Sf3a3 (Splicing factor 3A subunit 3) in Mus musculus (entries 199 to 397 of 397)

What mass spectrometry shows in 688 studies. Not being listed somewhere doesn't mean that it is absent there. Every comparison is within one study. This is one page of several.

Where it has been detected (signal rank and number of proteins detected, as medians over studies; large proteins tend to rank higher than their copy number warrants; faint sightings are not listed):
- jejunum [rank 1500 of 5400 (3 studies, 1100 to 2200)]
- cochlea [rank 780 of 1500 (1 study)]
- alveolar macrophages [rank 1300 of 4000 (1 study)]
- stomach [rank 1800 of 7700 (3 studies, 1500 to 2600)]
- primary hepatocytes [rank 1500 of 4900 (2 studies, 790 to 2200)]
- colon (Mus musculus with Citrobacter rodentium) [rank 1400 of 4700 (1 study)]
- back skin [rank 1300 of 3600 (1 study)]
- bone marrow-derived dendritic cells [rank 1100 of 2900 (2 studies, 750 to 1500)]
- cerebral microvessels [rank 1000 of 2300 (1 study)]
- RAW264.7 cells (Mus musculus with Streptococcus suis) [rank 1100 of 2800 (1 study)]
- sublingual gland [rank 1300 of 3900 (1 study)]
- EpH4 cells [rank 900 of 1800 (1 study)]
- pericytes [rank 1500 of 5000 (1 study)]
- cerebellum [rank 1600 of 5500 (9 studies, middle half 1500 to 2000)]
- liver-recruited macrophages [rank 1500 of 4600 (1 study)]
- pancreatic islets [rank 1700 of 5900 (5 studies, 1400 to 2400)]
- bone marrow neutrophils [rank 1400 of 4000 (3 studies, 1100 to 1500)]
- Hoxb8-derived neutrophils [rank 1400 of 3900 (1 study)]
- glomerulus [rank 1600 of 5100 (4 studies, 1300 to 2700)]
- prefrontal cortex [rank 1600 of 5600 (4 studies, 1200 to 2000)]
- type II pneumocytes [rank 870 of 1600 (1 study)]
- colon secretory progenitor cells [rank 740 of 1100 (1 study)]
- calvarial osteoblasts [rank 1500 of 4800 (1 study)]
- ileum [rank 1700 of 6100 (1 study)]
- forepaw [rank 1300 of 3500 (1 study)]
- gastric epithelial cells [rank 1500 of 4400 (1 study)]
- Pfa1 embryonic fibroblasts [rank 990 of 1900 (1 study)]
- synovial fluid cells [rank 1300 of 3100 (1 study)]
- blood basophils [rank 1400 of 3700 (1 study)]
- thoracic aorta [rank 2000 of 7900 (1 study)]
- monocytic MDSCs [rank 1000 of 1900 (1 study)]
- distal colon [rank 1800 of 6000 (1 study)]
- submandibular gland [rank 1500 of 3900 (1 study)]
- pulmonary artery smooth muscle cells [rank 1100 of 2200 (1 study)]
- small intestine epithelium [rank 1600 of 4200 (2 studies, 1100 to 2100)]
- cardiac endothelial cells [rank 1100 of 2100 (1 study)]
- proximal colon [rank 1900 of 5900 (1 study)]
- hippocampal neurons [rank 2100 of 7300 (2 studies, 2000 to 2200)]
- kidney [rank 1900 of 5700 (21 studies, middle half 1500 to 2200)]
- lens [rank 1400 of 3100 (2 studies, 1200 to 1500)]
- small intestine [rank 1900 of 6000 (2 studies, 1800 to 2100)]
- tibialis anterior muscle [rank 1400 of 3000 (1 study)]
- gonadal adipose tissue [rank 2000 of 6400 (1 study)]
- hippocampal CA pyramidal cell layer [rank 1600 of 3800 (1 study)]
- liver [rank 1800 of 5200 (72 studies, middle half 1700 to 2200)]
- 8-cell embryo [rank 1600 of 3900 (2 studies)]
- colon [rank 1500 of 3400 (11 studies, middle half 1300 to 1800)]
- peritoneal mast cells [rank 1800 of 4700 (1 study)]
- GT1-7 cells [rank 1700 of 3700 (1 study)]
- dorsal root ganglion [rank 2400 of 7900 (3 studies, 1200 to 2500)]
- granulosa cells [rank 1500 of 3200 (1 study)]
- cancer-associated fibroblasts [rank 2000 of 5500 (1 study)]
- full-grown oocytes [rank 1700 of 3800 (2 studies, 1500 to 1900)]
- olfactory bulb [rank 1700 of 3600 (3 studies, 910 to 1900)]
- frontal cortex [rank 2100 of 5400 (2 studies, 1900 to 2200)]
- aorta [rank 1900 of 4400 (3 studies, 1500 to 2100)]
- pancreas [rank 2400 of 7400 (2 studies, 2400 to 2500)]
- mixed forebrain culture [rank 1600 of 3300 (1 study)]
- gonadal white adipocytes [rank 2500 of 7600 (1 study)]
- skin [rank 1500 of 2700 (3 studies, 1400 to 1800)]
- hypothalamus [rank 2300 of 6000 (5 studies, 1500 to 3300)]
- muscle-tendon junction [rank 1700 of 3400 (1 study)]
- cerebral cortex [rank 2000 of 4800 (12 studies, middle half 1700 to 2400)]
- bone marrow-derived dendritic cells (Mus musculus with Murine coronavirus) [rank 1500 of 2600 (1 study)]
- skeletal muscle [rank 1800 of 3800 (5 studies, 1300 to 2200)]
- dentate gyrus [rank 1800 of 3800 (2 studies, 1800 to 1900)]
- tendon [rank 1800 of 3600 (1 study)]
- subcutaneous white adipose tissue [rank 2400 of 6100 (3 studies, 1900 to 3900)]
- prostate [rank 1700 of 3100 (2 studies, 1600 to 1800)]
- sciatic nerve [rank 2500 of 6400 (5 studies, 1100 to 3100)]
- thalamus [rank 2900 of 8800 (1 study)]
- brain [rank 2400 of 5700 (36 studies, middle half 1700 to 2800)]
- adipose tissue [rank 2600 of 6500 (1 study)]
- kidney (Mus musculus with Mouse kidney parvovirus) [rank 1500 of 2100 (1 study)]
- right atrium [rank 2400 of 5500 (1 study)]
- circle of Willis [rank 2000 of 4000 (1 study)]
- heart [rank 2200 of 4400 (20 studies, middle half 1800 to 2600)]
- left atrium [rank 2400 of 5500 (1 study)]
- striatum [rank 2600 of 5700 (7 studies, 1500 to 3600)]
- heart left ventricle [rank 2300 of 4600 (4 studies, 1300 to 3200)]
- intestinal crypts [rank 2100 of 3800 (2 studies, 1600 to 2500)]
- cortico-hippocampal neurons [rank 2100 of 3800 (1 study)]
- hippocampus [rank 2400 of 4800 (26 studies, middle half 2000 to 2600)]
- oocytes and preimplantation embryos [rank 1800 of 2600 (1 study)]
- sperm [rank 2300 of 4600 (2 studies, 2000 to 2700)]
- epididymal white adipose tissue [rank 2600 of 5500 (4 studies, 1800 to 3200)]
- cortex [rank 2600 of 5400 (2 studies, 2400 to 2800)]
- nucleus accumbens [rank 2600 of 5400 (1 study)]
- oocytes [rank 2200 of 3900 (3 studies, 1100 to 2600)]
- subcutaneous adipose tissue [rank 2900 of 6200 (2 studies, 2400 to 3400)]
- MII oocytes [rank 2700 of 5200 (2 studies, 2000 to 3400)]
- visceral adipose tissue [rank 2900 of 6300 (2 studies, 2400 to 3500)]
- cultured hippocampal neurons [rank 2500 of 4400 (1 study)]
- left ventricle [rank 2600 of 4900 (4 studies, 2400 to 3300)]
- spinal cord [rank 2200 of 3500 (3 studies, 2100 to 2500)]
- brown adipose tissue [rank 2800 of 5300 (6 studies, 2400 to 3600)]
- right ventricle [rank 2700 of 4900 (3 studies, 2300 to 2700)]
- muscle [rank 2300 of 3500 (2 studies, 2200 to 2400)]
- soleus muscle [rank 2900 of 4900 (4 studies, 2800 to 3400)]
- kidney tubules [rank 3200 of 6100 (2 studies, 2600 to 3800)]
- brainstem [rank 3000 of 5000 (2 studies, 2000 to 3900)]
- midbrain [rank 3300 of 5100 (1 study)]

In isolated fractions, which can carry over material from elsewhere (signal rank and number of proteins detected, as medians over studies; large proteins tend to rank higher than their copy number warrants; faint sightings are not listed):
- embryonic fibroblasts, chromatin gradient fraction 2 [rank 37 of 1900 (1 study)]
- liver, nucleus [rank 89 of 2800 (1 study)]
- liver, pericentric heterochromatin [rank 100 of 2100 (1 study)]
- brain, nucleus [rank 140 of 3100 (1 study)]
- embryonic stem cells, nuclear extract [rank 170 of 3200 (2 studies, 130 to 200)]
- C2C12 cells, nucleus [rank 230 of 5800 (1 study)]
- forebrain excitatory neurons, nucleus [rank 150 of 2100 (1 study)]
- pachytene/diplotene/diakinesis spermatocytes, chromatin [rank 180 of 2000 (1 study)]
- brain, pericentric heterochromatin [rank 230 of 2800 (1 study)]
- embryonic stem cells, nucleus [rank 320 of 4200 (3 studies, 300 to 720)]
- pluripotent stem cells, chromatin [rank 380 of 5600 (1 study)]
- early differentiated embryonic stem cells, chromatin [rank 350 of 4200 (1 study)]
- iKras PDAC cells, RNA-bound proteins (OOPS interface) [rank 260 of 2200 (1 study)]
- striatum, synaptic membranes [rank 390 of 3000 (1 study)]
- embryonic stem cells, chromatin [rank 430 of 3400 (6 studies, 190 to 700)]
- epiblast stem cells, chromatin [rank 480 of 4000 (1 study)]
- bone marrow, cytoplasm [rank 710 of 7300 (1 study)]
- hippocampus, synaptic membranes [rank 460 of 2900 (1 study)]
- cerebellum, synaptic membranes [rank 470 of 3000 (1 study)]
- leptotene/zygotene spermatocytes, chromatin [rank 350 of 1700 (1 study)]
- splenic dendritic cells, plasma membrane [rank 320 of 1400 (1 study)]
- prefrontal cortex, synaptic membranes [rank 480 of 3100 (1 study)]
- hepatic stellate cells, membranes [rank 550 of 3900 (1 study)]
- SCLC cells, extracellular vesicles [rank 430 of 2300 (1 study)]
- mesothelial cells, membranes [rank 720 of 6000 (1 study)]
- bone marrow-derived macrophages, culture medium [rank 340 of 1200 (1 study)]
- testis, 80S ribosomes [rank 360 of 1300 (1 study)]
- small intestinal epithelial cells, membranes [rank 800 of 6400 (1 study)]
- bone marrow, membranes [rank 940 of 8500 (1 study)]
- retina outer nuclear layer, outer nuclear layer [rank 580 of 3200 (1 study)]
- stem cells, chromatin [rank 690 of 4300 (1 study)]
- bone marrow-derived dendritic cells, phagosomes [rank 530 of 2300 (1 study)]
- embryonic stem cells, cytosol [rank 670 of 3300 (1 study)]
- J774 macrophages, light membranes [rank 670 of 3100 (1 study)]
- MH-S cells, extracellular vesicles [rank 790 of 4300 (1 study)]
- iKras PDAC cells, OOPS organic phase [rank 670 of 2600 (1 study)]
- liver, nuclear extract [rank 1100 of 6500 (1 study)]
- pancreas, soluble fraction [rank 890 of 4000 (1 study)]
- embryonic stem cells, mitotic chromosomes [rank 780 of 3100 (1 study)]
- brain microvessels, microvascular fragments [rank 1400 of 9100 (1 study)]
- cortical cultures, culture medium [rank 710 of 2500 (1 study)]
- mesothelial cells, cytosol [rank 940 of 4200 (1 study)]
- small intestinal epithelial cells, cytosol [rank 1100 of 4900 (1 study)]
- kidney, nuclear extract [rank 1400 of 7200 (1 study)]
- retina, membranes [rank 1100 of 4200 (1 study)]
- bone marrow neutrophils, neutrophil extracellular traps [rank 1200 of 4600 (1 study)]
- lung, nuclear extract [rank 1500 of 7400 (1 study)]
- bone marrow neutrophils, neutrophil extracellular traps (Mus musculus with SFTS virus) [rank 1200 of 4200 (1 study)]
- cortical neuron soma, soma [rank 1400 of 5800 (1 study)]

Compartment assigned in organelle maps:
- nucleus [liver, RAW264.7 cells]
- nucleus, non-chromatin [E14TG2a cells]

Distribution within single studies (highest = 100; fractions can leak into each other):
- blastocyst 100, morula 27
- spleen 100, thymus 89, lung 5
- blastocyst 100, morula 61, 8-cell embryo 43, 4-cell embryo 35, down to late 2-cell embryo 32
- microglia 100, BV-2 cells 30, cultured microglia 27
- large intestine 100, bone marrow 94, stomach 82, liver 78, down to heart 44
- paw skin 100, dorsal root ganglion 50, dorsal spinal cord 39, sciatic nerve 36
- fractions of neural stem cells: nucleus 100, whole 25, cytosol 25
- cerebellum 100, olfactory bulb 69, septum 55, frontal cortex 54, down to hippocampus 50
- fractions of 4T1 cells: 2800 g pellet 100, small extracellular vesicles 93, large extracellular vesicles 75, blebbisomes 18

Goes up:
- secreted proteins in concentrated culture supernatant of mouse 9091 pancreatic cancer cells; trametinib plus nintedanib (3 days) vs untreated: 2.2x (n=3)
- secreted proteins in concentrated culture supernatant of mouse 9091 pancreatic cancer cells; trametinib plus nintedanib (7 days) vs untreated: 3.2x (n=3)
- blastocysts from C57BL/6J female x PWK/PhJ male mice, cultured in vitro from 8-cell embryos vs full-grown oocytes of C57BL/6J female mice; blastocyst vs full-grown oocyte: 8.4x (n=2)
- cochleae of male BALB/c mice vs cochleae of adult male BALB/c mice; neonatal vs normal-hearing adult: quantified only in Neonate (n=3)
- decellularized extracellular matrix of colon from mice; DSS colitis day 38 vs healthy: 2.7x (n=5)
- epididymal visceral white adipose tissue of mice; 4 weeks high-fat diet then 4 weeks chow vs 8 weeks regular chow: 1.8x (n=5)
- kidney of adult mice; unilateral ureteral obstruction vs sham operation: 17x (n=5)
- oocyte-like cells (mini-oocytes) induced in culture from mouse embryonic stem cells vs fully grown oocytes collected from ovaries of mice; 4F mini-oocytes (day 21) vs in vivo fully grown oocytes: 3.2x (n=3)
- oocyte-like cells (mini-oocytes) induced in culture from mouse embryonic stem cells vs fully grown oocytes collected from ovaries of mice; 8F mini-oocytes (day 21) vs in vivo fully grown oocytes: 2.2x (n=3)
- sciatic nerve of 4-week-old male mice; spared nerve injury vs sham surgery, 14 days after: 1.6x (n=6)

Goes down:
- cytoplasmic fraction of bone marrow cells from INR leukemic mice co-cultured with bone marrow endothelial cells; Compound 27 Elovl1 inhibitor (5 days) vs vehicle: 1.5x (n=3)
- brain of C57BL/6J mice; 4 weeks vs 1 week of age: 1.5x (n=9)
- kidney of C57BL/6J mice; 4 weeks vs 1 week of age: 1.7x (n=10)
- small extracellular vesicles secreted by mouse MIN6 beta cells; EVs from cytokine-treated cells vs EVs from untreated cells: quantified only in control EVs (n=3)
- oocytes isolated from mouse ovaries; postnatal day 5 vs day 2: 2.3x (n=6)
- oocytes isolated from mouse ovaries; postnatal day 15 vs day 10: 2.1x (n=6)
- subcutaneous white adipose tissue of adult male C57BL/6 mice; high-fat diet in low responders vs control diet: 1.6x (n=5)

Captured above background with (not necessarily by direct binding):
- beta-TC3 mouse pancreatic beta cells; SMNDC1 pull-down vs control pull-down: quantified only in SMNDC1 IP (n=2)
- acyl-biotin exchange pull-downs from immortalized mouse bone marrow-derived macrophages; hydroxylamine-treated vs no-hydroxylamine control, untreated cells: 3.2x (n=3)
- anti-EED pull-downs from mouse trophoblast stem cells; EED pull-down from wild-type vs Eed knockout cells: 3x (n=3)
- anti-KLF5 and control IgG immunoprecipitations from mouse trophoblast stem cells; KLF5 antibody pull-down vs IgG control: 4x (n=3)

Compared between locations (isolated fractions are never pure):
- Mus musculus; brain capillary fraction vs whole brain lysate: 2.2x higher (n=4)
- Mus musculus; isolated brain endothelial cells vs full brain tissue: 4x higher (n=4)
- Mus musculus; cerebellum vs frontal cortex: 1.8x higher (n=8)
- Mus musculus; dentate gyrus granule cells vs CA pyramidal cells: 2x higher (n=2)
- fractions of E14 mouse embryonic stem cells; nuclear extract vs cytosolic fraction: 3.3x higher (n=2)
- Mus musculus; liver vs brain: 1.3x higher (n=2)
- Mus musculus nuclear extract; lung vs liver, ZT7: 1.8x lower (n=3)
- mouse neural stem cells; nucleus vs whole cell input: 4.1x higher (n=4)
- mouse neural stem cells; nucleus vs cytosol: 4x higher (n=4)
- Mus musculus; outer nuclear layer vs photoreceptor segments, in control mice: 8.4x higher (n=6)
- Mus musculus T-cell blasts; TIS vs parental cell lysate: 38x lower (n=3)
- Mus musculus T-cell blasts; TIS vs parental cell lysate: 9.2x lower (n=3)
- Mus musculus T-cell blasts; exosomes vs parental cell lysate: 4x lower (n=3)

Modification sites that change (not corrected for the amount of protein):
- S295 phosphorylation (Q9D554): mouse embryonic stem cells grown in SILAC medium; etoposide (0.5 µM, 4 h) vs untreated: 2.4x higher (n=2)
- S367 phosphorylation (Q9D554): quiescent primary lung fibroblasts from mice, grown to confluence in culture; 32 °C vs 37 °C, both in 350 mOsm/l medium: 1.7x higher (n=2)
- Y139 phosphotyrosine (Q9D554): mouse NMuMG mammary epithelial cells stably expressing the indicated construct; Fgfr2 lacking exon 18 vs full-length Fgfr2: 2.3x higher (n=3)